## Compounds identified on skin swabs from healthy adults

Skin surface swabs were taken from healthy adults, who served as the comparison group in a study mapping the chemistry of skin across the body in psoriasis. Swab extracts were analysed by liquid chromatography with tandem mass spectrometry, and compounds were named by matching their fragment spectra against reference libraries. Skin-surface material mixes the body's own metabolites with substances from sweat, microbes and products applied to the skin.

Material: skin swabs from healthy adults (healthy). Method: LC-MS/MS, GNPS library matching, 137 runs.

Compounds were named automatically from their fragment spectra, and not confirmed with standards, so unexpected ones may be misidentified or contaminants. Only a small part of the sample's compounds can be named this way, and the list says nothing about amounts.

Phenylalanine: found in 88 of 137 runs; Tryptophan: found in 45 of 137 runs; Octinoxate: found in 15 of 137 runs.

The free amino acids phenylalanine and tryptophan are expected components of the skin surface and sweat. Octinoxate is a common sunscreen UV filter, so it points to personal care products rather than skin metabolism. The runs are swabs from several body sites of each person, so they come from far fewer individuals than their number suggests.